# PC 17:0_18:2

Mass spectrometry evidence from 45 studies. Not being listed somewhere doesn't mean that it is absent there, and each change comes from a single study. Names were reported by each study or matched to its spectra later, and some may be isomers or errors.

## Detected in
• blood plasma (Homo sapiens)  6 studies
• liver (Mus musculus)  6 studies
• heart (Mus musculus)  4 studies
• blood plasma (Mus musculus)  4 studies
• blood serum (Homo sapiens)  2 studies
• left ventricle (Homo sapiens)  2 studies
• blood serum (Mus musculus)  2 studies
• blood plasma (Rattus norvegicus)  2 studies
• aerial parts (Arabidopsis thaliana)  1 study
• shoot (Arabidopsis thaliana)  1 study
• skeletal muscle (Danio rerio)  1 study
• whole body (Haemonchus contortus)  1 study
• dried blood spots (Homo sapiens)  1 study
• tongue (Homo sapiens)  1 study
• dedifferentiated liposarcoma cells (Homo sapiens)  1 study
• bone (Homo sapiens)  1 study
• umbilical cord blood plasma (Homo sapiens)  1 study
• aortic valve (Homo sapiens)  1 study
• MCF-7 cells (Homo sapiens)  1 study
• T-47D cells (Homo sapiens)  1 study
• A549 cells (Homo sapiens)  1 study
• HT-1080 cells (Homo sapiens)  1 study
• adrenal gland (Mus musculus)  1 study
• brown adipose tissue (Mus musculus)  1 study
• kidney (Mus musculus)  1 study
• small intestine (Mus musculus)  1 study
• white adipose tissue (Mus musculus)  1 study
• bone marrow-derived macrophages (Mus musculus)  1 study
• adipose tissue (Mus musculus)  1 study
• inguinal adipose tissue (Mus musculus)  1 study
• perigonadal adipose tissue (Mus musculus)  1 study
• heart ventricle (Mus musculus)  1 study
• liver tumor (Mus musculus)  1 study
• brain (Mus musculus)  1 study
• CD8+ T cells (Mus musculus)  1 study
• cultured cells (Mycoplasma mycoides)  1 study
• white adipose tissue (Myotis lucifugus)  1 study
• aerial parts (Oryza sativa)  1 study
• blood serum (Rattus norvegicus)  1 study
• gastrocnemius muscle (Rattus norvegicus)  1 study
• heart (Rattus norvegicus)  1 study
• kidney (Rattus norvegicus)  1 study
• lung (Rattus norvegicus)  1 study
• liver (Rattus norvegicus)  1 study
• brown adipose tissue (Rattus norvegicus)  1 study
• white adipose tissue (Rattus norvegicus)  1 study
• aerial parts (Solanum melongena)  1 study

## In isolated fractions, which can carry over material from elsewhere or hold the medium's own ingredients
• blood plasma, lipoprotein fractions (Mus musculus)  1 study
• kidney cortex, mitochondria (Rattus norvegicus)  1 study

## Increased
• deoxycholic acid in drinking water vs plain water, both on chow diet, in serum of adult male C57BL/6 mice: 1.6x (n=11)
• TLR3 ligand (48 h) vs no ligand, both preloaded with acetylated LDL, in bone marrow-derived macrophages from male C57BL/6J mice: 1.6x (n=4)
• TLR7 ligand (48 h) vs no ligand, both preloaded with acetylated LDL, in bone marrow-derived macrophages from male C57BL/6J mice: 1.8x (n=4)
• TLR9 ligand (48 h) vs no ligand, both preloaded with acetylated LDL, in bone marrow-derived macrophages from male C57BL/6J mice: 1.8x (n=4)
• TLR3 ligand (24 h) vs untreated, in bone marrow-derived macrophages differentiated in culture from C57BL/6J mice: 2.2x (n=4)
• TLR4 ligand (24 h) vs untreated, in bone marrow-derived macrophages differentiated in culture from C57BL/6J mice: 2.5x (n=4)
• TLR7 ligand (24 h) vs untreated, in bone marrow-derived macrophages differentiated in culture from C57BL/6J mice: 1.7x (n=4)
• TLR3 ligand (48 h) vs untreated, in bone marrow-derived macrophages differentiated in culture from C57BL/6J mice: 2.3x (n=4)
• TLR4 ligand (48 h) vs untreated, in bone marrow-derived macrophages differentiated in culture from C57BL/6J mice: 3x (n=4)
• TLR3 ligand (48 h) vs untreated, in bone marrow-derived macrophages from C57BL/6J mice: 2.3x (n=4)
• TLR4 ligand (48 h) vs untreated, in bone marrow-derived macrophages from C57BL/6J mice: 2.4x (n=4)
• TLR4 ligand (48 h) vs untreated, in MyD88 knockout, in bone marrow-derived macrophages from C57BL/6J mice: 2.5x (n=4)
• interferon-beta vs untreated, in bone marrow-derived macrophages from C57BL/6J mice, wild-type: quantified only in IFN-beta (n=4)
• interferon-gamma vs untreated, in bone marrow-derived macrophages from C57BL/6J mice, wild-type: quantified only in IFN-gamma (n=4)
• giredestrant (7 days) vs DMSO, in human MCF-7 breast cancer cells: 2x (n=4)
• giredestrant (14 days) vs DMSO, in human MCF-7 breast cancer cells: 1.6x (n=4)
• giredestrant (1 nM, 7 days) vs DMSO, in human MCF-7 breast cancer cells: 1.7x (n=4)
• giredestrant plus palbociclib (7 days) vs DMSO, in human MCF-7 breast cancer cells: 2x (n=4)
• giredestrant (1 nM, 7 days) vs DMSO, in human T-47D breast cancer cells: 1.7x (n=4)
• palbociclib (200 nM, 7 days) vs DMSO, in human T-47D breast cancer cells: 1.7x (n=4)
• giredestrant plus palbociclib (7 days) vs DMSO, in human T-47D breast cancer cells: 2.1x (n=4)

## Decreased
• alkylglycerol diet vs standard chow, in dilated cardiomyopathy, in blood plasma of 26-week-old female mice: 2.2x (n=7)
• alkylglycerol diet vs standard chow, in non-transgenic mice, in blood plasma of 26-week-old female mice: 2.2x (n=11)
• alkylglycerol diet vs standard chow, in dilated cardiomyopathy, in blood plasma of 26-week-old male mice: 1.8x (n=8)
• diabetic kidney disease vs healthy control, in blood plasma of adult human donors: 1.6x (n=15)
• low-fiber purified diet vs chow, both with anti-PD-1, in serum of female C57BL/6J mice bearing subcutaneous tumors: 1.7x (n=8)
• G6pd knockout vs G6pd control, in activated splenic naive CD8+ T cells from male C57BL/6J mice, cultured with anti-CD3, anti-CD28 and IL-2 for 24 h: 2.8x (n=3)
• Pgd knockout vs Pgd flox/flox control, in activated splenic CD8+ T cells from mice, cultured 24 h with anti-CD3, anti-CD28 and IL-2: 1.6x (n=3)